## yitK, Nucleotide-binding protein BSU11020 in Bacillus subtilis

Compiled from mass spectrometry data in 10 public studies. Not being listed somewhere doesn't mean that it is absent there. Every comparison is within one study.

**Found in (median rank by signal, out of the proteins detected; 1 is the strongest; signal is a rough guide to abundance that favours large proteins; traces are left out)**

- spores and germinating cells  no. 330 of 1500 (1 study)
- pellicle biofilm  no. 490 of 2500 (1 study)
- spores  no. 360 of 1300 (1 study)
- cultured cells  no. 550 of 1700 (7 studies, 230 to 790)

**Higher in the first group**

- Bacillus subtilis PY79 cells with stop codons in rsbRA and rsbS and deletion of other stressosome components; 3% ethanol (60 min) vs untreated, in rsbRA/rsbS stop-codon strain: 1.5× (n=3)

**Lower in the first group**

- Bacillus subtilis 168 cells grown in LB; ymcA deletion vs wild type, late exponential phase: 1.6× (n=4)